Title: DHX35 (DEAH-box helicase 35) in Chlorocebus sabaeus [A0A0D9RN82]

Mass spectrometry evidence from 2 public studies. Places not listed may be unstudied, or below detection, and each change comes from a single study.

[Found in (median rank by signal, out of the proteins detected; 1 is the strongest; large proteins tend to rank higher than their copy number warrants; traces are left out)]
* Vero E6 cells — no. 2100 of 4000 (1 study)
* COS-7 cells — no. 3800 of 7900 (1 study)
* Vero E6 cells (Chlorocebus sabaeus with Severe acute respiratory syndrome coronavirus 2) — no. 2800 of 4300 (1 study)